G patch domain-containing protein 11 (Gpatch11), Rattus norvegicus

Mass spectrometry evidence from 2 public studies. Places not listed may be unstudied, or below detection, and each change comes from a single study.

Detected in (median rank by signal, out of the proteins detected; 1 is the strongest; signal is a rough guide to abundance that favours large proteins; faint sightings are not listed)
  heart primordium	rank 3300 of 7200 (1 study)
  primitive heart tube	rank 3800 of 7100 (1 study)
  INS-1E cells	rank 4600 of 10000 (1 study)

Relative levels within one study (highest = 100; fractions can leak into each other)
  fractions of INS-1E cells: cytoplasm 100, whole 52, nucleus 45, membranes 16

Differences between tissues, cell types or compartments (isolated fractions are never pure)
  membrane fraction vs total lysate [Rattus norvegicus INS-1E cells]: 3.9× lower (n=3)